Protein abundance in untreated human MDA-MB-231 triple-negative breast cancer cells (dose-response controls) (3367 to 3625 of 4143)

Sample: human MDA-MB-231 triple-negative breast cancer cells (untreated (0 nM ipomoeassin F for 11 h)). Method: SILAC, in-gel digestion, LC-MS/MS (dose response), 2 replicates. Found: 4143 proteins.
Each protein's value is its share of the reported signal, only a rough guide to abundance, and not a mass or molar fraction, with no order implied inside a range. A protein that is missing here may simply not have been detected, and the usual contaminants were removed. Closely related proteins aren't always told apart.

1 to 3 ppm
AP2-associated protein kinase 1 (AAK1); Protein AATF (AATF); Acyl-CoA synthetase short-chain family member 3, mitochondrial (ACSS3); Disintegrin and metalloproteinase domain-containing protein 10 (ADAM10); Disintegrin and metalloproteinase domain-containing protein 9 (ADAM9); Actin filament-associated protein 1 (AFAP1); ATPase family gene 2 protein homolog A (AFG2A); Protein ELYS (AHCTF1); Aldo-keto reductase family 1 member C1 (AKR1C1/AKR1C2); Chitobiosyldiphosphodolichol beta-mannosyltransferase (ALG1); Alpha-1,3/1,6-mannosyltransferase ALG2 (ALG2); Ankyrin repeat and SAM domain-containing protein 1A (ANKS1A); Apoptotic protease-activating factor 1 (APAF1); DCC-interacting protein 13-alpha (APPL1); Arginase-2, mitochondrial (ARG2); Rho GTPase-activating protein 17 (ARHGAP17); Rho GTPase-activating protein 35 (ARHGAP35); Rho GTPase-activating protein 5 (ARHGAP5); Rho guanine nucleotide exchange factor 10 (ARHGEF10).
Armadillo repeat-containing protein 1 (ARMC1); Activating signal cointegrator 1 complex subunit 3 (ASCC3); Autophagy protein 5 (ATG5); Breast cancer anti-estrogen resistance protein 3 (BCAR3); Protein bicaudal D homolog 2 (BICD2); Biogenesis of lysosome-related organelles complex 1 subunit 5 (BLOC1S5); Bridge-like lipid transfer protein family member 3B (BLTP3B); Biorientation of chromosomes in cell division protein 1 (BOD1); BPI fold-containing family A member 1 (BPIFA1); Lys-63-specific deubiquitinase BRCC36 (BRCC3); F-box/WD repeat-containing protein 1A (BTRC/FBXW11); Leydig cell tumor 10 kDa protein homolog (C19orf53); Uncharacterized protein C1orf50 (C1orf50); UPF0461 protein C5orf24 (C5orf24); Caspase-6 (CASP6); Caspase-8 (CASP8); Coiled-coil domain-containing protein 127 (CCDC127); G1/S-specific cyclin-D1 (CCND1); CD82 antigen (CD82).
CD99 antigen-like protein 2 (CD99L2); Translation initiation factor eIF2 assembly protein (CDC123); Cyclin-dependent kinase 9 (CDK9); CCAAT/enhancer-binding protein beta (CEBPB); Centromere protein V (CENPV); Glutathione-specific gamma-glutamylcyclotransferase 2 (CHAC2); Chromatin assembly factor 1 subunit B (CHAF1B); Chromosome alignment-maintaining phosphoprotein 1 (CHAMP1); Chitinase domain-containing protein 1 (CHID1); H(+)/Cl(-) exchange transporter 7 (CLCN7); CCR4-NOT transcription complex subunit 11 (CNOT11); COMM domain-containing protein 7 (COMMD7); Cleavage and polyadenylation specificity factor subunit 2 (CPSF2); Cellular retinoic acid-binding protein 2 (CRABP2); Rootletin (CROCC); Cleavage stimulation factor subunit 2 tau variant (CSTF2T); Transcriptional repressor CTCF (CTCF); Beta-catenin-interacting protein 1 (CTNNBIP1); Procathepsin L (CTSL).
Cullin-4A (CUL4A); Spliceosome-associated protein CWC27 homolog (CWC27); Cytochrome P450 20A1 (CYP20A1); Diacylglycerol lipase-beta (DAGLB); Differentially expressed in FDCP 6 homolog (DEF6); Derlin-2 (DERL2); Dehydrogenase/reductase SDR family member 1 (DHRS1); Dehydrogenase/reductase SDR family member 11 (DHRS11); Disco-interacting protein 2 homolog B (DIP2B); Dystrophin (DMD); DnaJ homolog subfamily C member 5 (DNAJC5); Enhancer of mRNA-decapping protein 3 (EDC3); Elongation factor-like GTPase 1 (EFL1); Eukaryotic translation initiation factor 4 gamma 3 (EIF4G3); Elongator complex protein 3 (ELP3); Bis(5'-adenosyl)-triphosphatase ENPP4 (ENPP4); General transcription and DNA repair factor IIH helicase/translocase subunit XPB (ERCC3); Protein C-ets-1 (ETS1); Protein EVI2B (EVI2B).
Exocyst complex component 3 (EXOC3); Protein FAM114A2 (FAM114A2); FHF complex subunit HOOK interacting protein 2A (FHIP2A); Bis(5'-adenosyl)-triphosphatase (FHIT); FYVE and coiled-coil domain-containing protein 1 (FYCO1); Galactose-1-phosphate uridylyltransferase (GALT); Ganglioside-induced differentiation-associated protein 1 (GDAP1); Gem-associated protein 6 (GEMIN6); GH3 domain-containing protein (GHDC); GMP reductase 1 (GMPR); Guanine nucleotide-binding protein G(i) subunit alpha-1 (GNAI1); Golgin subfamily B member 1 (GOLGB1); Progranulin (GRN); Glutathione S-transferase theta-2B (GSTT2B/GSTT2); Transcription initiation factor IIA subunit 1 (GTF2A1); HAUS augmin-like complex subunit 4 (HAUS4); HEAT repeat-containing protein 1 (HEATR1); Lymphoid-specific helicase (HELLS); Adenosine 5'-monophosphoramidase HINT3 (HINT3).
Heterogeneous nuclear ribonucleoprotein L-like (HNRNPLL); Importin-11 (IPO11); Interferon regulatory factor 2-binding protein 1 (IRF2BP1); Ubiquitin-like protein ISG15 (ISG15); E3 ubiquitin-protein ligase Itchy homolog (ITCH); KN motif and ankyrin repeat domain-containing protein 2 (KANK2); Kinesin-like protein KIF13B (KIF13B/KIF13A); Kinesin-like protein KIF2A (KIF2A); Krueppel-like factor 16 (KLF16); Kelch-like protein 4 (KLHL4); Lysine-rich nucleolar protein 1 (KNOP1); Leukocyte receptor cluster member 1 (LENG1); Endoplasmic reticulum junction formation protein lunapark (LNPK); Large subunit GTPase 1 homolog (LSG1); U6 snRNA-associated Sm-like protein LSm1 (LSM1); Macoilin (MACO1); E3 ubiquitin-protein transferase MAEA (MAEA); Amine oxidase [flavin-containing] A (MAOA/MAOB); Serine/threonine-protein kinase MARK2 (MARK2).
Membrane-bound glycerophospholipid O-acyltransferase 2 (MBOAT2); Mediator of RNA polymerase II transcription subunit 16 (MED16); Mediator of RNA polymerase II transcription subunit 4 (MED4); tRNA (guanine-N(7)-)-methyltransferase (METTL1); N(6)-adenosine-methyltransferase non-catalytic subunit METTL14 (METTL14); Lysosomal dipeptide transporter MFSD1 (MFSD1); Mitotic deacetylase-associated SANT domain protein (MIDEAS); M-phase phosphoprotein 6 (MPHOSPH6); Large ribosomal subunit protein mL55 (MRPL55); Small ribosomal subunit protein uS12m (MRPS12); Small ribosomal subunit protein bS21m (MRPS21); Small ribosomal subunit protein mS34 (MRPS34); Small ribosomal subunit protein uS5m (MRPS5); Small ribosomal subunit protein bS6m (MRPS6); NADH-ubiquinone oxidoreductase chain 5 (MT-ND5); Bifunctional methylenetetrahydrofolate dehydrogenase/cyclohydrolase, mitochondrial (MTHFD2); Translation initiation factor IF-2, mitochondrial (MTIF2); Myosin light chain 6B (MYL6B); Unconventional myosin-IXb (MYO9B).
N-alpha-acetyltransferase 30 (NAA30); Nuclear cap-binding protein subunit 3 (NCBP3); Nuclear receptor corepressor 2 (NCOR2); Nuclear distribution protein nudE homolog 1 (NDE1/NDEL1); Nuclear factor NF-kappa-B p105 subunit (NFKB1); Nucleolar protein 14 (NOP14); Nuclear speckle splicing regulatory protein 1 (NSRP1); Cytosolic Fe-S cluster assembly factor NUBP2 (NUBP2); NudC domain-containing protein 3 (NUDCD3); U8 snoRNA-decapping enzyme (NUDT16); Nucleoporin NUP188 (NUP188); Inositol polyphosphate 5-phosphatase OCRL (OCRL); Prolyl 3-hydroxylase OGFOD1 (OGFOD1); Origin recognition complex subunit 6 (ORC6); Pericentriolar material 1 protein (PCM1); Phosducin-like protein (PDCL); Retinal rod rhodopsin-sensitive cGMP 3',5'-cyclic phosphodiesterase subunit delta (PDE6D); Peroxisomal biogenesis factor 3 (PEX3); Peroxisomal targeting signal 1 receptor (PEX5).
6-phosphofructo-2-kinase/fructose-2,6-bisphosphatase 2 (PFKFB2/PFKFB4/PFKFB1/…); Protein PIGBOS1 (PIGBOS1); GPI-anchor transamidase component PIGU (PIGU); Serine/threonine-protein kinase N2 (PKN2); Putative phospholipase B-like 2 (PLBD2); Pleckstrin homology domain-containing family F member 1 (PLEKHF1); Paraneoplastic antigen Ma1 (PNMA1); Protein O-glucosyltransferase 3 (POGLUT3); DNA polymerase delta subunit 2 (POLD2); DNA-directed RNA polymerase II subunit RPB3 (POLR2C); Ribonuclease P protein subunit p29 (POP4); Suppressor of SWI4 1 homolog (PPAN); Protein phosphatase 1B (PPM1B); Protein phosphatase 1 regulatory subunit 3D (PPP1R3D); Serine/threonine-protein phosphatase 6 regulatory subunit 1 (PPP6R1); Lysosomal thioesterase PPT2 (PPT2); Guanine nucleotide-exchange factor SEC12 (PREB); Protein kinase C iota type (PRKCI); Homologous-pairing protein 2 homolog (PSMC3IP).
Prostaglandin E synthase 2 (PTGES2); Pseudouridine-5'-phosphatase (PUDP); Uncharacterized protein FLJ45252 (Q6ZSR9); Ras-related protein Rab-12 (RAB12); Ras-related protein Rab-3D (RAB3D); Ras-related protein Rab-4B (RAB4B); Ras-related protein Rap-2c (RAP2C); Ras GTPase-activating protein 1 (RASA1); Recombining binding protein suppressor of hairless (RBPJ); Retinol dehydrogenase 14 (RDH14); ATP-dependent DNA helicase Q1 (RECQL); Receptor expression-enhancing protein 3 (REEP3); Reticulophagy regulator 3 (RETREG3); Replication factor C subunit 1 (RFC1); Mitochondrial Rho GTPase 2 (RHOT2); RecQ-mediated genome instability protein 2 (RMI2); E3 ubiquitin-protein ligase RING2 (RNF2); Ribosome production factor 1 (RPF1); Regulation of nuclear pre-mRNA domain-containing protein 2 (RPRD2).
Ribosomal protein S6 kinase alpha-4 (RPS6KA4); Ras-related GTP-binding protein A (RRAGA/RRAGB); Ribosomal RNA-processing protein 8 (RRP8); Protein strawberry notch homolog 1 (SBNO1); Ethanolaminephosphotransferase 1 (SELENOI); Serine incorporator 1 (SERINC1); SH3 domain-binding protein 4 (SH3BP4); Endophilin-B2 (SH3GLB2); Serine hydroxymethyltransferase, cytosolic (SHMT1); Sedoheptulokinase (SHPK); Paired amphipathic helix protein Sin3a (SIN3A); Solute carrier family 25 member 32 (SLC25A32); Zinc transporter 7 (SLC30A7); Pre-mRNA-splicing factor SLU7 (SLU7); Sperm-associated antigen 5 (SPAG5); Cytospin-A (SPECC1L); Maspardin (SPG21); Serine palmitoyltransferase 2 (SPTLC2); SLIT-ROBO Rho GTPase-activating protein 2 (SRGAP2/SRGAP2B/SRGAP2C/…).
Microtubule nucleation factor SSNA1 (SSNA1); Striatin (STRN); ATP-dependent RNA helicase SUPV3L1, mitochondrial (SUPV3L1); Synaptonemal complex protein 1 (SYCP1); Synemin (SYNM); Transforming acidic coiled-coil-containing protein 3 (TACC3); Transcription initiation factor TFIID subunit 8 (TAF8); Serine/threonine-protein kinase TAO3 (TAOK3); Telomeric repeat-binding factor 2 (TERF2); Dimethyladenosine transferase 1, mitochondrial (TFB1M); Probable tRNA(His) guanylyltransferase (THG1L); Tight junction-associated protein 1 (TJAP1); Thymidine kinase 2, mitochondrial (TK2); Transmembrane protein 192 (TMEM192); Transmembrane protein 245 (TMEM245); Transmembrane protein 65 (TMEM65); Transmembrane protein 87A (TMEM87A); TATA element modulatory factor (TMF1); Transmembrane and ubiquitin-like domain-containing protein 2 (TMUB2).
Tumor necrosis factor alpha-induced protein 8 (TNFAIP8); Transportin-3 (TNPO3); Apoptosis-stimulating of p53 protein 2 (TP53BP2); Two pore channel protein 1 (TPCN1); TraB domain-containing protein (TRABD); TP53-regulated inhibitor of apoptosis 1 (TRIAP1); E3 ubiquitin-protein ligase TRIM32 (TRIM32); tRNA-splicing endonuclease subunit Sen15 (TSEN15); Tetratricopeptide repeat protein 19, mitochondrial (TTC19); Gamma-taxilin (TXLNG); Ubiquitin-associated and SH3 domain-containing protein B (UBASH3B); Ubiquitin/ISG15-conjugating enzyme E2 L6 (UBE2L6); Ubiquitin-protein ligase E3C (UBE3C); Ceramide glucosyltransferase (UGCG); Protein unc-119 homolog B (UNC119B); Ubiquinol-cytochrome c reductase complex assembly factor 6 (UQCC6); U3 small nucleolar RNA-associated protein 6 homolog (UTP6); Vacuolar ATPase assembly protein VMA12 (VMA12); Vacuolar protein sorting-associated protein 26C (VPS26C).
WW domain-containing adapter protein with coiled-coil (WAC); WD repeat and FYVE domain-containing protein 1 (WDFY1); WD repeat domain phosphoinositide-interacting protein 4 (WDR45); WD repeat domain phosphoinositide-interacting protein 3 (WDR45B); WD repeat-containing protein 89 (WDR89); ATPase WRNIP1 (WRNIP1); Pre-mRNA-splicing factor SYF1 (XAB2); DNA repair protein XRCC4 (XRCC4); Transcriptional repressor protein YY1 (YY1); Protein archease (ZBTB8OS); Palmitoyltransferase ZDHHC5 (ZDHHC5); Zinc finger protein 638 (ZNF638).